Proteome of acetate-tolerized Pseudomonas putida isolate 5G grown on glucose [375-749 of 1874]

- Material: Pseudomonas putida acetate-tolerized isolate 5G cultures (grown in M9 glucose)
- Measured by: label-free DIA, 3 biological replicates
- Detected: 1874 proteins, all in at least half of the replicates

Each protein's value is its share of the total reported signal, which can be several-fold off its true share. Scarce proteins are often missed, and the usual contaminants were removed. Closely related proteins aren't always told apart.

rank	gene	description	share (ppm)
375	fklB-1	Peptidyl-prolyl cis-trans isomerase	620
376	bfr	Ferroxidase	610
377	rpsO	Small ribosomal subunit protein uS15	610
378	argC1	N-acetyl-gamma-glutamyl-phosphate reductase 1	600
379	PP_3781	Oxygen-independent Coproporphyrinogen III oxidase family protein	600
380	glyQ	Glycine--tRNA ligase alpha subunit	600
381	cysK	Cysteine synthase	600
382	PP_0763	Medium-chain-fatty-acid CoA ligase	590
383	gatB	Aspartyl/glutamyl-tRNA(Asn/Gln) amidotransferase subunit B	590
384	argB	Acetylglutamate kinase	590
385	PP_0806	Surface adhesion protein, putative	590
386	opgG	Glucans biosynthesis protein G	590
387	der	GTPase Der	590
388	tgt	Queuine tRNA-ribosyltransferase	580
389	ffh	Signal recognition particle protein	580
390	accB	Acetyl-CoA carboxylase, biotin carboxyl carrier protein	580
391	PP_0693	Chromosome partitioning protein ParA	580
392	PP_0753	Lipoprotein, putative	580
393	lsfA	Antioxidant protein LsfA	580
394	rmlC	dTDP-4-dehydrorhamnose 3,5-epimerase	580
395	rpmF	Large ribosomal subunit protein bL32	570
396	PP_3104	Uncharacterized protein	570
397	grpE	Protein GrpE	570
398	yidC	Membrane protein insertase YidC	560
399	PP_5278	Aldehyde dehydrogenase family protein	560
400	PP_0909	Imelysin-like domain-containing protein	560
401	polA	DNA polymerase I	550
402	clpP	ATP-dependent Clp protease proteolytic subunit	550
403	yajC	Preprotein translocase, YajC subunit	550
404	aroB	3-dehydroquinate synthase	540
405	PP_1635	DNA-binding response regulator	540
406	mfd	Transcription-repair-coupling factor	540
407	ansB	Glutaminase-asparaginase	530
408	atpC	ATP synthase epsilon chain	530
409	glmM	Phosphoglucosamine mutase	530
410	pyrH	Uridylate kinase	530
411	PP_0570	Extracellular protein, putative	530
412	obg	GTPase Obg	530
413	PP_1779	Lipopolysaccharide ABC export system, ATP-binding protein	530
414	PP_4178	Dienelactone hydrolase family protein	530
415	mcpQ	Methyl-accepting chemotaxis protein McpQ	530
416	katA	Catalase	520
417	acnA	Aconitate hydratase	520
418	PP_4798	Membrane-bound lytic murein transglycosylase, putative	520
419	sthA	Soluble pyridine nucleotide transhydrogenase	520
420	proA	Gamma-glutamyl phosphate reductase	520
421	glcB	Malate synthase G	520
422	PP_1246	Conserved domain protein	520
423	PP_0953	ABC transporter, ATP-binding protein, putative	510
424	ppiC-2	Peptidyl-prolyl cis-trans isomerase C	510
425	galU	UTP--glucose-1-phosphate uridylyltransferase	510
426	PP_4532	ATP-dependent RNA helicase, DEAD box family	510
427	argJ	Arginine biosynthesis bifunctional protein ArgJ	510
428	aspA	Aspartate ammonia-lyase	510
429	nadE	NH(3)-dependent NAD(+) synthetase	510
430	gcvT-1	Aminomethyltransferase	500
431	nadC	Nicotinate-nucleotide pyrophosphorylase	500
432	purE	N5-carboxyaminoimidazole ribonucleotide mutase	500
433	gcvP1	Glycine dehydrogenase (decarboxylating) 1	500
434	hldE	Bifunctional protein HldE	490
435	aapJ	General amino acid ABC transporter, periplasmic binding protein	490
436	trhO	tRNA uridine(34) hydroxylase	490
437	prpB	2-methylisocitrate lyase	490
438	PP_4448	Helicase HerA central domain-containing protein	490
439	PP_3106	Uncharacterized protein	480
440	lipA	Lipoyl synthase	480
441	lon-1	Lon protease	480
442	qor-1	Quinone oxidoreductase	480
443	PP_2335	Citrate synthase	480
444	PP_5395	N(4)-bis(aminopropyl)spermidine synthase C-terminal domain-containing protein	470
445	tal	Transaldolase	470
446	PP_1787	Tetratricopeptide repeat protein	470
447	hpf	Ribosome hibernation promoting factor	470
448	PP_3090	OmpA domain protein	470
449	speA	Biosynthetic arginine decarboxylase	470
450	PP_3100	Type VI secretion protein	470
451	nspC	Carboxynorspermidine/carboxyspermidine decarboxylase	460
452	PP_1081	Glutaredoxin	460
453	PP_3382	Gluconate dehydrogenase cytochrome c subunit, putative	460
454	cbpA	Curved DNA-binding protein	460
455	rmlD	dTDP-4-dehydrorhamnose reductase	450
456	PP_5058	Carboxyl-terminal protease	450
457	PP_2320	L,D-TPase catalytic domain-containing protein	450
458	prfC	Peptide chain release factor 3	450
459	cobW	Cobalamin biosynthesis protein CobW	450
460	bamD	Outer membrane protein assembly factor BamD	450
461	hemK	Release factor glutamine methyltransferase	450
462	PP_5077	SPOR domain-containing protein	450
463	fur	Transcriptional regulator Fur	450
464	glmS	Glutamine--fructose-6-phosphate aminotransferase [isomerizing]	440
465	pheA	Chorismate mutase/prephenate dehydratase	440
466	fabD	Malonyl CoA-acyl carrier protein transacylase	440
467	parB	Probable chromosome-partitioning protein ParB	440
468	PP_3092	Type IV / VI secretion system DotU domain-containing protein	440
469	PP_3691	DNA helicase-related protein	440
470	hfq	RNA-binding protein Hfq	440
471	dnaA	Chromosomal replication initiator protein DnaA	440
472	PP_5024	Amino acid ABC transporter, periplasmic amino acid-binding protein	440
473	lysA-2	Diaminopimelate decarboxylase	440
474	mpl	UDP-N-acetylmuramate:L-alanyl-gamma-D-glutamyl-meso-diaminopimelate ligase	440
475	dxs	1-deoxy-D-xylulose-5-phosphate synthase	440
476	PP_4898	tRNA threonylcarbamoyladenosine biosynthesis protein TsaE	440
477	PP_4834	SPFH domain/Band 7 family protein	440
478	PP_3108	Rhs-related protein	430
479	ppnP	Pyrimidine/purine nucleoside phosphorylase	430
480	bioB	Biotin synthase	430
481	pyrF	Orotidine 5'-phosphate decarboxylase	430
482	PP_1588	Aminotransferase, class I	430
483	hemY	HemY protein	430
484	cmk	Cytidylate kinase	430
485	PP_0154	Acetyl-CoA hydrolase/transferase family protein	430
486	ptsP	Phosphoenolpyruvate-protein phosphotransferase PtsP	420
487	PP_3088	ImpA N-terminal domain-containing protein	420
488	mutS	DNA mismatch repair protein MutS	420
489	PP_4881	Iron ABC transporter, periplasmic iron-binding protein, putative	420
490	putA	Bifunctional protein PutA	420
491	PP_4305	Periplasmic thiosulfate-binding protein	420
492	PP_0282	Amino acid ABC transporter, periplasmic amino acid-binding protein	410
493	purK	N5-carboxyaminoimidazole ribonucleotide synthase	410
494	cyoB	Cytochrome o ubiquinol oxidase, subunit I	410
495	ligA	DNA ligase	410
496	xanA	Phosphomannomutase	410
497	PP_3754	Beta-ketothiolase	410
498	trpD	Anthranilate phosphoribosyltransferase	410
499	proB	Glutamate 5-kinase	410
500	ompH	Outer membrane protein OmpH	410
501	iscU	Iron-sulfur cluster assembly scaffold protein IscU	410
502	PP_3783	Syringomycin biosynthesis enzyme 2	410
503	fumC-1	Fumarate hydratase class II	400
504	PP_1941	HTH tetR-type domain-containing protein	400
505	trpC	Indole-3-glycerol phosphate synthase	400
506	rpoN	RNA polymerase sigma-54 factor	400
507	cafA	Cytoplasmic axial filament protein	400
508	amn	AMP nucleosidase	400
509	PP_1121	OmpA family protein	400
510	PP_5206	Membrane fusion protein	400
511	ubiD	3-octaprenyl-4-hydroxybenzoate carboxy-lyase	390
512	lolA	Outer-membrane lipoprotein carrier protein	390
513	metZ	O-succinylhomoserine sulfhydrylase	390
514	oprH	Outer membrane protein H1	390
515	PP_0368	Acyl-CoA dehydrogenase, putative	390
516	parC	DNA topoisomerase 4 subunit A	390
517	hsdM	Type I restriction-modification system, M subunit	390
518	xpt	Xanthine phosphoribosyltransferase	390
519	PP_5283	Periplasmic dipeptide-binding protein, putative	390
520	hslO	33 kDa chaperonin	390
521	algY	Alginate biosynthesis negative regulator, serine protease AlgY	390
522	pyrE	Orotate phosphoribosyltransferase	390
523	acdA	Acyl-CoA dehydrogenase	390
524	dcd	dCTP deaminase	380
525	ilvA-1	L-threonine dehydratase	380
526	PP_3988	ATP-binding protein	380
527	PP_4220	Non-ribosomal peptide synthetase domain protein, putative	380
528	zipA	Cell division protein ZipA	380
529	PP_0018	TIGR04255 family protein	380
530	PP_1993	Motility protein fimV	380
531	PP_3094	Type VI secretion system lipoprotein TssJ	380
532	PP_4506	Nitroreductase family protein	380
533	PP_3611	Uncharacterized protein	380
534	fabA	3-hydroxydecanoyl-[acyl-carrier-protein] dehydratase	380
535	glnE	Bifunctional glutamine synthetase adenylyltransferase/adenylyl-removing enzyme	380
536	PP_3093	Type VI secretion system baseplate subunit TssK	380
537	ubiE	Ubiquinone/menaquinone biosynthesis C-methyltransferase UbiE	380
538	ggt-2	Gamma-glutamyltransferase	380
539	spoT	Guanosine-3',5'-bis(Diphosphate) 3'-pyrophosphohydrolase	370
540	hemB-1	Delta-aminolevulinic acid dehydratase	370
541	uvrD	DNA helicase	370
542	PP_4573	ATPase, AAA family	370
543	rpmI	Large ribosomal subunit protein bL35	370
544	ftsY	Signal recognition particle receptor FtsY	370
545	murF	UDP-N-acetylmuramoyl-tripeptide--D-alanyl-D-alanine ligase	370
546	PP_5118	Thiosulfate sulfurtransferase, putative	370
547	rpe	Ribulose-phosphate 3-epimerase	370
548	ntrC	Two-component response regulator NtrC	360
549	PP_1726	ABC transporter, periplasmic binding protein	360
550	purU-2	Formyltetrahydrofolate deformylase	360
551	phaA	Poly(3-hydroxyalkanoate) polymerase 1	360
552	PP_2037	Aldolase, putative	360
553	PP_0750	Aminopeptidase	360
554	fklB-2	Peptidyl-prolyl cis-trans isomerase	360
555	rimO	Ribosomal protein uS12 methylthiotransferase RimO	360
556	ppx	Exopolyphosphatase	360
557	ispH	4-hydroxy-3-methylbut-2-enyl diphosphate reductase	350
558	uvrA	UvrABC system protein A	350
559	ddlB	D-alanine--D-alanine ligase B	350
560	mnmG	tRNA uridine 5-carboxymethylaminomethyl modification enzyme MnmG	350
561	argF	Ornithine carbamoyltransferase	350
562	rlmE	Ribosomal RNA large subunit methyltransferase E	350
563	glk	Glucokinase	350
564	crc	Catabolite repression control protein	350
565	PP_3384	Gluconate 2-dehydrogenase gamma subunit	340
566	PP_4867	Branched-chain amino acid ABC transporter, periplasmic amino acid-binding protein	340
567	PP_1752	Polyphosphate kinase-2-related domain-containing protein	340
568	PP_2152	Glycerophosphoryl diester phosphodiesterase, putative	340
569	proC-2	Pyrroline-5-carboxylate reductase	340
570	PP_1794	DUF4214 domain-containing protein	340
571	hemE	Uroporphyrinogen decarboxylase	340
572	gpsA	Glycerol-3-phosphate dehydrogenase [NAD(P)+]	340
573	rlmN	Dual-specificity RNA methyltransferase RlmN	330
574	PP_2370	DUF934 domain-containing protein	330
575	PP_5353	Tim44-like domain-containing protein	330
576	gltR-2	DNA-binding response regulator GltR	330
577	PP_4379	3-oxoacyl-(Acyl-carrier-protein) synthase III	330
578	PP_1230	DUF945 domain-containing protein	330
579	PP_4545	3-oxoacyl-(Acyl-carrier-protein) synthase III, putative	330
580	ompR-1	DNA-binding response regulator OmpR	330
581	algP	Alginate regulatory protein AlgP	330
582	PP_0957	Arabinose 5-phosphate isomerase	330
583	mqo2	Probable malate:quinone oxidoreductase 2	320
584	PP_3491	Enoly-coenzyme A hydratase/isomerase family protein	320
585	PP_1488	Methyl-accepting chemotaxis transducer	320
586	thiG	Thiazole synthase	320
587	PP_3620	Cofactor of beta-methylthiolation of ribosomal protein S12	320
588	cysB	Transcriptional regulator CysB	320
589	PP_0855	Ancillary SecYEG translocon subunit	320
590	pyrD	Dihydroorotate dehydrogenase (quinone)	320
591	PP_3777	Methyltransferase domain-containing protein	310
592	hrpA	ATP-dependent helicase HrpA	310
593	PP_5187	Thiamine triphosphatase	310
594	PP_1016	Sugar ABC transporter, permease protein	310
595	ibpA	Heat-shock protein IbpA	310
596	PP_5183	Glutamine synthetase, putative	310
597	PP_3785	Uncharacterized protein	300
598	PP_2292	Uncharacterized protein	300
599	PP_1845	Enoyl-CoA hydratase/isomerase family protein	300
600	PP_3248	Dyp-type peroxidase family protein	300
601	petA	Ubiquinol-cytochrome c reductase iron-sulfur subunit	300
602	ribBA-1	3,4-dihydroxy-2-butanone 4-phosphate synthase	300
603	ahpF	Alkyl hydroperoxide reductase subunit F	300
604	murC	UDP-N-acetylmuramate--L-alanine ligase	300
605	PP_1111	Synthetase, putative	290
606	ptxS	HTH-type transcriptional regulator PtxS	290
607	PP_1352	Nucleotide-binding protein PP_1352	290
608	chrR	Quinone reductase	290
609	PP_3431	ThiJ/PfpI family protein	290
610	fadB1x	Enoyl-CoA hydratase/isomerase FadB1x	290
611	acoA	Acetoin dehydrogenase, alpha subunit	290
612	atpE	ATP synthase subunit c	290
613	omlA	Outer membrane protein assembly factor BamE	290
614	PP_4975	Long-chain acyl-CoA thioester hydrolase family protein	290
615	copB	Copper resistance protein B	290
616	PP_1792	Glycosyl transferase, group 2 family protein	290
617	PP_5311	Signal transduction protein	280
618	PP_0566	Translation initiation factor SUI1	280
619	PP_1322	Lipoprotein, putative	280
620	PP_2325	2-dehydropantoate 2-reductase	280
621	PP_4283	Transcriptional regulator, GntR family	280
622	PP_1876	ATP/GTP-binding protein of the AAA+ family	280
623	PP_1893	Acyl-CoA dehydrogenase, putative	280
624	PP_2355	Response regulator	280
625	tldD	TldD protein	280
626	PP_1872	Aminotransferase, class I	280
627	panC	Pantothenate synthetase	280
628	PP_0203	Tabtoxinine-beta-lactam limiting dipeptidase, putative	280
629	PP_1245	SH3b domain-containing protein	270
630	PP_2932	Amidase family protein	270
631	fruR	Fructose transport system repressor FruR	270
632	petC	Ubiquinol--cytochrome c reductase, cytochrome c1	270
633	cysH	Phosphoadenosine phosphosulfate reductase	270
634	sdhD	Succinate dehydrogenase, hydrophobic membrane anchor protein	270
635	PP_1826	Hydrolase, isochorismatase family	270
636	rpoZ	DNA-directed RNA polymerase subunit omega	270
637	hisB	Imidazoleglycerol-phosphate dehydratase	270
638	potF-1	Putrescine ABC transporter, periplasmic putrescine-binding protein	270
639	fumC	Fumarate hydratase class II	270
640	PP_5393	Metal-binding chaperone	270
641	PP_1291	PhoH family protein	270
642	PP_0564	DUF2333 family protein	260
643	PP_5127	Ribosomal RNA large subunit methyltransferase I	260
644	PP_3693	Transcriptional regulator MvaT, P16 subunit, putative	260
645	PP_2084	Putative 4-hydroxy-4-methyl-2-oxoglutarate aldolase	260
646	PP_1908	Peptidase, putative	260
647	msrA	Peptide methionine sulfoxide reductase MsrA	260
648	kdsA1	2-dehydro-3-deoxyphosphooctonate aldolase 1	260
649	PP_0188	Uroporphyrin-III C-methyltransferase, putative	260
650	PP_5201	UPF0149 protein PP_5201	260
651	anr	Transcriptional regulator Anr	260
652	PP_3496	Endoribonuclease L-PSP	260
653	copA	Copper resistance protein A	260
654	ccoO-1	Cytochrome c oxidase, cbb3-type, subunit II	260
655	PP_4789	Metal ion transporter, putative	260
656	hflX	GTPase HflX	260
657	phaJ1	Enoyl-CoA hydratase, R-specific	260
658	lysA-1	Diaminopimelate decarboxylase	250
659	PP_5304	Lipoprotein, putative	250
660	PP_4862	Oxidoreductase, short chain dehydrogenase/reductase family	250
661	map	Methionine aminopeptidase	250
662	pqqC	Pyrroloquinoline-quinone synthase	250
663	ndh	NADH dehydrogenase	250
664	glgP	Alpha-1,4 glucan phosphorylase	250
665	PP_5232	Transcriptional regulator SutA RNAP-binding domain-containing protein	250
666	PP_0591	Adenine deaminase	250
667	PP_1134	FAD-dependent protein C-terminal domain-containing protein	250
668	folE1	GTP cyclohydrolase 1 1	250
669	rsmI	Ribosomal RNA small subunit methyltransferase I	240
670	kdsB	3-deoxy-manno-octulosonate cytidylyltransferase	240
671	PP_4646	Ferredoxin--NADP+ reductase, putative	240
672	glgX	Glycogen operon protein GlgX homolog	240
673	moaB-1	Molybdenum cofactor biosynthesis protein B	240
674	dbpA	ATP-dependent RNA helicase DbpA	240
675	crp	Catabolite gene activator Crp	240
676	ttgA	Probable efflux pump periplasmic linker TtgA	240
677	PP_5309	Transcriptional regulator, LysR family	240
678	PP_5182	Aminotransferase, class III	240
679	PP_5378	Cytochrome c family protein	240
680	quiP	Acyl-homoserine lactone acylase QuiP	240
681	ftsK	DNA translocase FtsK	240
682	gcd	Glucose dehydrogenase (Pyrroloquinoline-quinone)	240
683	nuoI	NADH-quinone oxidoreductase subunit I	240
684	mupP	N-acetylmuramic acid 6-phosphate phosphatase	230
685	PP_5295	YicC family protein	230
686	sdhC	Succinate dehydrogenase, cytochrome b556 subunit	230
687	fadD	Long-chain-fatty-acid-CoA ligase	230
688	PP_0596	Beta-alanine--pyruvate transaminase	230
689	rsmG	Ribosomal RNA small subunit methyltransferase G	230
690	rpiA	Ribose-5-phosphate isomerase A	230
691	ubiG	Ubiquinone biosynthesis O-methyltransferase	230
692	PP_2105	DUF883 domain-containing protein	230
693	def1	Peptide deformylase 1	230
694	queA	S-adenosylmethionine:tRNA ribosyltransferase-isomerase	230
695	PP_4931	FAD dependent oxidoreductase domain-containing protein	230
696	argC2	N-acetyl-gamma-glutamyl-phosphate reductase 2	230
697	potG	Polyamine-transporting ATPase	220
698	trmA	tRNA/tmRNA (uracil-C(5))-methyltransferase	220
699	PP_4696	Nitrogen regulation protein NR(I)	220
700	vacJ	VacJ lipoprotein	220
701	rhdA-2	Sulfurtransferase	220
702	PP_2132	Universal stress protein	220
703	bioD	ATP-dependent dethiobiotin synthetase BioD	220
704	rbfA	Ribosome-binding factor A	220
705	mreC	Rod shape determining protein MreC	220
706	dapE	Succinyl-diaminopimelate desuccinylase	220
707	PP_3127	Exopolysaccharide transport protein, putative	220
708	ssb	Single-stranded DNA-binding protein	220
709	algB	Alginate biosynthesis transcriptional regulatory protein AlgB	220
710	PP_1816	Alcohol dehydrogenase, zinc-containing	220
711	PP_0711	Hydrolase, isochorismatase family	220
712	pntB	NAD(P) transhydrogenase subunit beta	220
713	PP_4787	PhoH family protein	220
714	cysG	Siroheme synthase	220
715	glxR	2-hydroxy-3-oxopropionate reductase	220
716	PP_0998	DUF5064 domain-containing protein	220
717	PP_5055	Rhodanese domain protein	210
718	thiE	Thiamine-phosphate synthase	210
719	xenB	Xenobiotic reductase B	210
720	pet18	Aminopyrimidine aminohydrolase	210
721	csrA	Translational regulator CsrA	210
722	trx-1	Thioredoxin	210
723	ppc	Phosphoenolpyruvate carboxylase	210
724	cysA	Sulfate/thiosulfate import ATP-binding protein CysA	210
725	PP_1098	ATP-binding protein, Mrp/Nbp35 family	210
726	hexR	HTH-type transcriptional regulator HexR	210
727	lptA	Lipopolysaccharide export system protein LptA	210
728	rpoS	RNA polymerase sigma factor RpoS	210
729	PP_2187	Universal stress protein family	210
730	rsfS	Ribosomal silencing factor RsfS	210
731	PP_0396	UPF0229 protein PP_0396	210
732	rpmD	Large ribosomal subunit protein uL30	210
733	dnaB	Replicative DNA helicase	210
734	murD	UDP-N-acetylmuramoylalanine--D-glutamate ligase	210
735	fusB	Elongation factor G 2	210
736	rsmH	Ribosomal RNA small subunit methyltransferase H	210
737	PP_4259	Iron-sulfur cluster-binding protein	210
738	PP_1309	Z-ring associated protein G	200
739	algZ	Alginate biosynthesis transcriptional activator	200
740	fruB	Phosphotransferase system, fructose-specific EI/HPr/EIIA components	200
741	argA	Amino-acid acetyltransferase	200
742	lepB	Signal peptidase I	200
743	pqqB	Coenzyme PQQ synthesis protein B	200
744	lpxA	Acyl-[acyl-carrier-protein]--UDP-N-acetylglucosamine O-acyltransferase	200
745	PP_5196	Iron ABC transporter, periplasmic iron-binding protein, putative	200
746	bglX	Periplasmic beta-glucosidase	200
747	zapE	Cell division protein ZapE	200
748	PP_0640	ATPase AAA-type core domain-containing protein	200
749	PP_0395	Type IV piliation protein	200